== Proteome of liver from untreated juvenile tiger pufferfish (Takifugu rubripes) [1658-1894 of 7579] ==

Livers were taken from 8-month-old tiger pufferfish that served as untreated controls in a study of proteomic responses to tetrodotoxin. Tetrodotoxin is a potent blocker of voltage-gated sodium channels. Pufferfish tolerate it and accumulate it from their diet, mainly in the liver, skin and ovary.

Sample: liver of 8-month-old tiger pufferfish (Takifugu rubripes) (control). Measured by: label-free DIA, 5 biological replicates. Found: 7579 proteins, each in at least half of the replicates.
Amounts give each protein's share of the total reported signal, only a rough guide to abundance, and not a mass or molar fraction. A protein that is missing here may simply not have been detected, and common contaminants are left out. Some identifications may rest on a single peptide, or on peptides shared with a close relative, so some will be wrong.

1658. f9 – Coagulation factor IX: 63 ppm
1659. LOC101077101 – Protein SET-like: 63 ppm
1660. LOC101064298 – Gamma-adducin-like: 63 ppm
1661. fabp1 – Fatty acid-binding protein, liver-type: 63 ppm
1662. c19h12orf10 – Chromosome 19 C12orf10 homolog: 62 ppm
1663. LOC101075813 – Heat shock cognate 71 kDa protein-like: 62 ppm
1664. LOC101075744 – Transmembrane protein 14C: 62 ppm
1665. sf3a2 – Splicing factor 3a subunit 2: 62 ppm
1666. LOC101073247 – Bactericidal permeability-increasing protein: 62 ppm
1667. COQ6 – Ubiquinone biosynthesis monooxygenase COQ6, mitochondrial: 62 ppm
1668. gar1 – H/ACA ribonucleoprotein complex subunit: 62 ppm
1669. fgl2 – Fibrinogen like 2: 62 ppm
1670. LOC101070680 – RNA helicase: 62 ppm
1671. A0A674NBZ7 – FACT complex subunit SSRP1: 62 ppm
1672. opa1 – Dynamin-like GTPase OPA1, mitochondrial: 62 ppm
1673. LOC101074525 – Transcobalamin-2-like: 62 ppm
1674. snrpb2 – Small nuclear ribonucleoprotein polypeptide B2: 62 ppm
1675. HMOX2 – heme oxygenase (biliverdin-producing): 62 ppm
1676. LOC101061998 – Fibronectin: 61 ppm
1677. RPA1 – Replication protein A subunit: 61 ppm
1678. hibch – 3-hydroxyisobutyryl-CoA hydrolase: 61 ppm
1679. tgoln2 – Trans-golgi network protein 2: 61 ppm
1680. NT5DC3 – 5'-nucleotidase domain-containing protein 3: 61 ppm
1681. PFKL – ATP-dependent 6-phosphofructokinase: 61 ppm
1682. LOC101072878 – Charged multivesicular body protein 4b: 61 ppm
1683. ufd1 – Ubiquitin recognition factor in ER associated degradation 1: 61 ppm
1684. A0A3B5K0I1 – RRM domain-containing protein: 61 ppm
1685. COL5A1 – Collagen alpha-1(XI) chain-like: 61 ppm
1686. pin1 – Peptidyl-prolyl cis-trans isomerase: 61 ppm
1687. SMU1 – WD40 repeat-containing protein SMU1: 61 ppm
1688. pdk4 – Protein-serine/threonine kinase: 61 ppm
1689. A0A674NBA7 – RING-type E3 ubiquitin transferase: 61 ppm
1690. LOC101072042 – Histone deacetylase 1: 61 ppm
1691. LOC101064033 – Complement factor B-like: 61 ppm
1692. A0A3B5K133 – Fatty acid amide hydrolase: 61 ppm
1693. A0A674NPY0 – NOP2 nucleolar protein homolog (yeast): 61 ppm
1694. LOC101066578 – Nucleosome assembly protein 1-like 4: 61 ppm
1695. sgta – Small glutamine rich tetratricopeptide repeat containing alpha: 61 ppm
1696. A0A674MVQ5 – Acyl-CoA binding domain containing 7: 61 ppm
1697. LOC101062626 – Caspase-1-like: 60 ppm
1698. natd1 – Protein NATD1: 60 ppm
1699. A0A674N488 – phenylalanine--tRNA ligase: 60 ppm
1700. LOC101079789 – Protein phosphatase 1 regulatory subunit 7: 60 ppm
1701. atp6v1e1 – ATPase H+ transporting V1 subunit E1: 60 ppm
1702. ITGB1 – Integrin beta: 60 ppm
1703. A0A674MFH9 – RAB41, member RAS oncogene family: 60 ppm
1704. ipo5 – Importin 5: 60 ppm
1705. dnajc2 – DnaJ homolog subfamily C member 2: 60 ppm
1706. LMF1 – Lipase maturation factor: 60 ppm
1707. Cpvl – Carboxypeptidase vitellogenic like: 60 ppm
1708. LOC101068917 – Lamina-associated polypeptide 2, isoforms beta/delta/epsilon/gamma-like: 60 ppm
1709. A0A674NQK3 – Xylulokinase homolog (H. influenzae): 60 ppm
1710. cmc1 – COX assembly mitochondrial protein: 60 ppm
1711. A0A674N4G0 – Protein transport protein SEC23: 60 ppm
1712. A0A674PPB5 – Epidermal growth factor receptor pathway substrate 15: 60 ppm
1713. A0A3B5K6H4 – Sorbin and SH3 domain containing 1: 60 ppm
1714. USP7 – Ubiquitin carboxyl-terminal hydrolase 7: 59 ppm
1715. A0A674P311 – DEAH-box helicase 15: 59 ppm
1716. A0A674MUQ6 – Acylamino-acid-releasing enzyme: 59 ppm
1717. faf2 – Fas associated factor family member 2: 59 ppm
1718. PURA – Transcriptional activator protein Pur-beta: 59 ppm
1719. IMPA1 – Inositol-1-monophosphatase: 59 ppm
1720. OSBP1 – Oxysterol-binding protein: 59 ppm
1721. pitrm1 – Pitrilysin metalloproteinase 1: 59 ppm
1722. FAM120C – Family with sequence similarity 120C: 59 ppm
1723. A0A674MRS1 – NACHT domain-containing protein: 59 ppm
1724. slc27a1 – long-chain-fatty-acid--CoA ligase: 59 ppm
1725. rer1 – Protein RER1: 59 ppm
1726. A0A3B5K347 – Citrate lyase beta like: 59 ppm
1727. A0A3B5KQ11 – Coatomer subunit zeta: 59 ppm
1728. LOC101074968 – AP-1 complex subunit mu-1: 59 ppm
1729. LOC101079669 – Creatine kinase U-type, mitochondrial: 59 ppm
1730. LOC115247999 – Sushi domain-containing protein: 59 ppm
1731. EIF2C3 – Argonaute RISC catalytic component 3b: 59 ppm
1732. drg1 – Developmentally regulated GTP binding protein 1: 59 ppm
1733. ACACB – acetyl-CoA carboxylase: 59 ppm
1734. H2UFQ6 – DEAH-box helicase 15: 59 ppm
1735. cad – Carbamoyl-phosphate synthetase 2, aspartate transcarbamylase, and dihydroorotase: 59 ppm
1736. A0A674P2T8 – Ubiquitin-fold modifier-conjugating enzyme 1: 59 ppm
1737. A0A3B5K526 – S100/CaBP-9k-type calcium binding subdomain domain-containing protein: 59 ppm
1738. supt6h – Transcription elongation factor spt6: 59 ppm
1739. H2V135 – NHP2-like protein 1: 59 ppm
1740. A0A674P950 – Oxysterol-binding protein: 59 ppm
1741. npc1 – NPC intracellular cholesterol transporter 1: 59 ppm
1742. A0A3B5JX31 – Cytochrome c oxidase subunit 7C, mitochondrial: 59 ppm
1743. lipa – Lipase: 59 ppm
1744. A0A3B5K6X6 – GTPase activating protein (SH3 domain) binding protein 1: 59 ppm
1745. LOC101064117 – Thiosulfate:glutathione sulfurtransferase-like: 59 ppm
1746. A0A674MQX0 – Serpin domain-containing protein: 59 ppm
1747. A0A3B5K5U6 – Uncharacterized protein: 59 ppm
1748. LOC101073954 – H/ACA ribonucleoprotein complex subunit DKC1: 59 ppm
1749. chmp3 – Charged multivesicular body protein 3: 59 ppm
1750. PRPSAP1 – Phosphoribosyl pyrophosphate synthase-associated protein 2: 59 ppm
1751. Agps – Alkylglycerone-phosphate synthase: 59 ppm
1752. pum3 – Pumilio RNA binding family member 3: 58 ppm
1753. CELF2 – CUGBP Elav-like family member 2: 58 ppm
1754. COQ7 – 5-demethoxyubiquinone hydroxylase, mitochondrial: 58 ppm
1755. LOC101078017 – Oxysterol-binding protein: 58 ppm
1756. A0A674NSM5 – Heterochromatin protein 1-binding protein 3: 58 ppm
1757. LOC101067100 – Complex III subunit 9: 58 ppm
1758. A0A3B5K344 – Branchpoint-bridging protein: 58 ppm
1759. LOC101069992 – Cytochrome b5-like: 58 ppm
1760. LOC101071533 – Hexokinase-2: 58 ppm
1761. PLPP3 – Phospholipid phosphatase 3: 58 ppm
1762. LOC101070080 – small monomeric GTPase: 58 ppm
1763. LOC101069155 – Cohesin subunit SA: 58 ppm
1764. A0A674MPJ4 – non-specific serine/threonine protein kinase: 58 ppm
1765. ndufa2 – NADH dehydrogenase [ubiquinone] 1 alpha subcomplex subunit 2: 58 ppm
1766. tm4sf21a – Transmembrane 4 L six family member 21a: 58 ppm
1767. pgrmc2 – Progesterone receptor membrane component 2: 58 ppm
1768. A0A674N9K5 – Ubiquitin-like modifier-activating enzyme 5: 58 ppm
1769. LOC101071462 – Signal transducer and activator of transcription: 58 ppm
1770. dbnl – Drebrin like: 58 ppm
1771. A0A674NED5 – Target of myb1 like 2 membrane trafficking protein: 58 ppm
1772. SMC1 – Structural maintenance of chromosomes protein: 57 ppm
1773. LOC101063201 – Casein kinase II subunit alpha: 57 ppm
1774. A0A674NAQ4 – Cell adhesion molecule 2a: 57 ppm
1775. cops7a – COP9 signalosome subunit 7A: 57 ppm
1776. A0A674M994 – Cytochrome c oxidase subunit: 57 ppm
1777. PCYT2 – ethanolamine-phosphate cytidylyltransferase: 57 ppm
1778. A0A3B5KF12 – Septin 7b: 57 ppm
1779. LOC101064032 – Tapasin-related protein-like: 57 ppm
1780. A0A674MAK6 – Microfibril associated protein 4: 57 ppm
1781. snrnp40 – Small nuclear ribonucleoprotein U5 subunit 40: 57 ppm
1782. xpnpep1 – X-prolyl aminopeptidase 1: 57 ppm
1783. A0A674MAP3 – Calcium-transporting ATPase: 57 ppm
1784. bop1 – Ribosome biogenesis protein BOP1: 57 ppm
1785. LOC101067757 – ubiquitinyl hydrolase 1: 57 ppm
1786. coq9 – Ubiquinone biosynthesis protein: 57 ppm
1787. LOC101061764 – Cytochrome c oxidase assembly factor 3: 56 ppm
1788. A0A674MB91 – Lysozyme g: 56 ppm
1789. nudc – Nuclear migration protein nudC: 56 ppm
1790. H2TXV8 – Uncharacterized protein: 56 ppm
1791. LOC101066452 – Cytochrome P450 2J6-like: 56 ppm
1792. ktn1 – Kinectin 1: 56 ppm
1793. naga – Alpha-galactosidase: 56 ppm
1794. fut12 – GDP-fucose protein O-fucosyltransferase 1: 56 ppm
1795. ociad2 – OCIA domain containing 2: 56 ppm
1796. apoA-IV4 – Apolipoprotein A-IV: 56 ppm
1797. pdcd5 – Programmed cell death 5: 56 ppm
1798. atl3 – Atlastin 3: 56 ppm
1799. eif2b2 – Translation initiation factor eIF2B subunit beta: 56 ppm
1800. A0A674NL57 – Cholinephosphotransferase 1: 56 ppm
1801. LOC101073900 – DnaJ homolog subfamily A member 2-like: 56 ppm
1802. A0A674PEM4 – Uncharacterized protein: 56 ppm
1803. septin10 – Septin: 56 ppm
1804. MAN1B1 – alpha-1,2-Mannosidase: 56 ppm
1805. LOC101078322 – Furin-1-like: 55 ppm
1806. L3HYPDH – trans-L-3-hydroxyproline dehydratase: 55 ppm
1807. LOC101079748 – Retinol dehydrogenase 11-like: 55 ppm
1808. slc3a2 – Solute carrier family 3 member 2: 55 ppm
1809. LOC101066344 – AP complex subunit sigma: 55 ppm
1810. dpm1 – Dolichol-phosphate mannosyltransferase subunit 1: 55 ppm
1811. FNDC3A – Fibronectin type III domain containing 3A: 55 ppm
1812. akr1a1 – alcohol dehydrogenase (NADP(+)): 55 ppm
1813. A0A674NLR9 – Pleiotropic regulator 1: 55 ppm
1814. LOC101069017 – Thimet oligopeptidase: 55 ppm
1815. SPTBN1 – Spectrin beta chain: 55 ppm
1816. LOC101074952 – Sorting nexin-12: 55 ppm
1817. A0A674MN09 – Delta-aminolevulinic acid dehydratase: 55 ppm
1818. hsd3b7 – Hydroxy-delta-5-steroid dehydrogenase, 3 beta- and steroid delta-isomerase: 55 ppm
1819. atp6v1h – V-type proton ATPase subunit H: 55 ppm
1820. pdlim1 – PDZ and LIM domain 1: 55 ppm
1821. llgl2 – LLGL scribble cell polarity complex component 2: 55 ppm
1822. ero1a – ERO1-like protein alpha: 55 ppm
1823. CAMK2B – calcium/calmodulin-dependent protein kinase: 55 ppm
1824. LSM8 – U6 snRNA-associated Sm-like protein LSm8: 55 ppm
1825. RPS6KB2 – Ribosomal protein S6 kinase: 54 ppm
1826. srrt – Serrate, RNA effector molecule: 54 ppm
1827. nt5c2 – Cytosolic purine 5'-nucleotidase: 54 ppm
1828. wdr43 – WD repeat domain 43: 54 ppm
1829. A0A3B5KL40 – Membrane-organizing extension spike protein: 54 ppm
1830. agmat – Agmatine ureohydrolase (agmatinase): 54 ppm
1831. A0A674MDE4 – RNA binding motif protein 39b: 54 ppm
1832. A0A3B5K4T8 – Uncharacterized protein: 54 ppm
1833. os9 – Endoplasmic reticulum lectin: 54 ppm
1834. spart – Spartin: 54 ppm
1835. necap2 – NECAP endocytosis associated 2: 54 ppm
1836. LOC101072650 – Serine/threonine-protein phosphatase: 54 ppm
1837. LOC101070209 – Serpin B6: 54 ppm
1838. LOC101063399 – Serine/threonine-protein kinase OSR1: 54 ppm
1839. glo1 – Lactoylglutathione lyase: 54 ppm
1840. PES1 – Pescadillo homolog: 54 ppm
1841. H2TJ78 – UDP glucuronosyltransferase 2 family, polypeptide A4: 54 ppm
1842. CLPX – Caseinolytic mitochondrial matrix peptidase chaperone subunit: 54 ppm
1843. LOC101062691 – [tau protein] kinase: 54 ppm
1844. mospd2 – Motile sperm domain containing 2: 54 ppm
1845. acbd3 – Acyl-Coenzyme A binding domain containing 3: 54 ppm
1846. LOC101074307 – Golgi reassembly-stacking protein 2-like: 54 ppm
1847. A0A6D2W0G5 – Caspase-3: 54 ppm
1848. stbd1 – Starch binding domain 1: 54 ppm
1849. A0A674MUC9 – Flavin-containing monooxygenase: 54 ppm
1850. hacl1 – 2-hydroxyacyl-CoA lyase: 54 ppm
1851. mrpl19 – Large ribosomal subunit protein bL19m: 53 ppm
1852. LOC101078281 – Serine/threonine-protein kinase RIO3: 53 ppm
1853. LOC101064478 – Diablo homolog, mitochondrial-like: 53 ppm
1854. ebna1bp2 – EBNA1 binding protein 2: 53 ppm
1855. A0A674N4T5 – Glyoxalase domain containing 4: 53 ppm
1856. parp12 – Poly(ADP-ribose) polymerase family member 12: 53 ppm
1857. ecpas – Ecm29 proteasome adaptor and scaffold: 53 ppm
1858. LOC101064331 – Ferritin: 53 ppm
1859. CNN3 – Calponin: 53 ppm
1860. septin6 – Septin: 53 ppm
1861. LOC101063230 – SH3 domain-binding glutamic acid-rich-like protein: 53 ppm
1862. ide – Insulin degrading enzyme: 53 ppm
1863. A0A674MEL1 – Endothelin-converting enzyme 1: 53 ppm
1864. lactb – Lactamase beta: 53 ppm
1865. LOC101068690 – Phosphatidylinositol transfer protein beta isoform: 53 ppm
1866. tat – Tyrosine aminotransferase: 53 ppm
1867. A0A674MFE5 – Ssu-2 homolog, related sequence 1: 53 ppm
1868. c9h19orf12 – Chromosome 9 C19orf12 homolog: 52 ppm
1869. nap1l1 – Nucleosome assembly protein 1 like 1: 52 ppm
1870. cahz – Carbonic anhydrase: 52 ppm
1871. A0A674NSS2 – Long-chain-fatty-acid--CoA ligase: 52 ppm
1872. LOC105417160 – Kalliklectin: 52 ppm
1873. LOC101064868 – EMILIN-1-like: 52 ppm
1874. fndc3b – Fibronectin type III domain containing 3B: 52 ppm
1875. LOC101075240 – Splicing factor, proline- and glutamine-rich: 52 ppm
1876. LOC101066775 – Interferon-induced protein 44-like: 52 ppm
1877. dnajc8 – DnaJ heat shock protein family (Hsp40) member C8: 52 ppm
1878. parp1 – Poly [ADP-ribose] polymerase: 52 ppm
1879. LOC101070493 – Mitochondrial Rho GTPase: 52 ppm
1880. A0A674MLD7 – Unconventional myosin-Id: 52 ppm
1881. LOC101078843 – Cell surface glycoprotein MUC18: 52 ppm
1882. galk2 – Galactokinase 2: 52 ppm
1883. H2RQ54 – Eukaryotic translation initiation factor 4eb: 52 ppm
1884. LOC101071639 – Interferon regulatory factor 3: 52 ppm
1885. ANK3 – Ankyrin 3: 52 ppm
1886. wdr77 – Methylosome protein WDR77: 52 ppm
1887. tcerg1 – Transcription elongation regulator 1: 52 ppm
1888. LOC101076881 – RNA-binding protein 4.1-like: 52 ppm
1889. mlycd – Malonyl-CoA decarboxylase: 51 ppm
1890. A0A674MDS7 – ATP-binding cassette, sub-family A (ABC1), member 1A: 51 ppm
1891. nup205 – Nucleoporin 205: 51 ppm
1892. A0A674MMP5 – Serine/threonine kinase 38a: 51 ppm
1893. A0A674MKH9 – SNW domain-containing protein 1: 51 ppm
1894. A0A3B5KHG6 – ATP synthase subunit e, mitochondrial: 51 ppm